Anionic metabolites of healthy mouse tibialis anterior muscle by negative-mode LC-MS

Tibialis anterior muscle from tumour-free mice was weighed, snap-frozen and extracted in cold methanol, acetonitrile and water. The extract was run on reversed-phase liquid chromatography with negative-mode mass spectrometry, which favours organic acids, sugar phosphates and fatty acids. The samples served as healthy controls in a study of why skeletal muscle resists colonisation by spreading breast cancer cells.

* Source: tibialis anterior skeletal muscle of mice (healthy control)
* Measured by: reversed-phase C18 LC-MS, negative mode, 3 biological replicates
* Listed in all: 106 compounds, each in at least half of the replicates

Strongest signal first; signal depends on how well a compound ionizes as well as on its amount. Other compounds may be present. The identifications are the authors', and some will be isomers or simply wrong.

Lactic acid; Creatine; Malic acid; Pyrophosphate; Pyruvic acid; Hexose phosphate; Glucose; Palmitic acid; ADP-ribose; Pentose phosphate.
Fumaric acid; FA 18:2; Phosphate; FA 18:1; Succinic acid; Citric acid; Stearic acid; Glyceraldehyde 3-phosphate or Dihydroxyacetone phosphate; FA 20:4; Pantothenic acid.
2-Phosphoglyceric acid or 3-Phosphoglyceric acid; Glycerol 3-phosphate; Fructose 1,6-bisphosphate; 3-Hydroxyisobutyric acid; Docosahexaenoic acid; FA 16:1; ADP; UDP-N-acetylglucosamine; Erythrose 4-phosphate; Creatinine.
Docosapentaenoic acid; Acetoacetic acid; Sugar alcohol; FA 9:0; Myristic acid; FA 18:3; Decanoic acid; Hexanoic acid; 2-Hydroxyglutaric acid; 4-Hydroxyphenylacetic acid.
Arabitol or Xylitol or Ribitol; cis-Aconitic acid; Pantetheine 4'-phosphate; EPA; N-Acetylneuraminic acid; Lauric acid; UDP-glucose; CMP-N-acetylneuraminic acid; 2-Oxoglutaric acid; Phosphoenolpyruvic acid.
Itaconic acid; 6-Phosphogluconic acid; Maltose or Sucrose; FAD; Phosphodimethylethanolamine; Octanoic acid; N-Glycolylneuraminic acid; Adenylosuccinic acid; ATP; Ribose.
Dihomo-gamma-linolenic acid; CDP-ethanolamine; Quinolinic acid; Dimethylglycine; Homovanillic acid; 6-Phosphogluconolactone; Cholesterol sulfate; Sedoheptulose 7-phosphate; UDP-glucuronic acid; FMN.
Taurocholic acid; Maltotriose; Pantetheine; Valeric acid; FA 14:1; 3-Phosphonooxypyruvic acid; Pyridoxamine 5'-phosphate: detected in 2 of 3; Glucosamine 1-phosphate; Prostaglandin G2; UTP.
5-Hydroxyindoleacetic acid; Carbamoyl phosphate; Dihydroxyoctadecanoic acid; 3-Fumarylpyruvic acid; NAD+; gamma-Glutamyltaurine; 5'-Phosphoribosyl-N-formylglycinamide; 2-Oxoglutaramic acid; FADH2; Oxaloacetic acid.
CDP; N-Acetylleucine; GDP; Sphinganine 1-phosphate; 2',3'-Cyclic CMP; Anthranilic acid; S1P; Prostaglandin A2 or Prostaglandin B2; ITP: detected in 2 of 3; CTP: detected in 2 of 3.
gamma-Glutamylcysteine; N-Acetylglucosamine; Taurochenodeoxycholic acid or Tauroursodeoxycholic acid: detected in 2 of 3; cAMP; NADP+: detected in 2 of 3; 3-Methyldioxyindole.

Lactate overwhelms every other signal, with creatine, malate, pyrophosphate and pyruvate following. Fast-twitch muscle keeps breaking down glycogen to lactate in the minutes between death and freezing, so lactate here partly reflects tissue handling.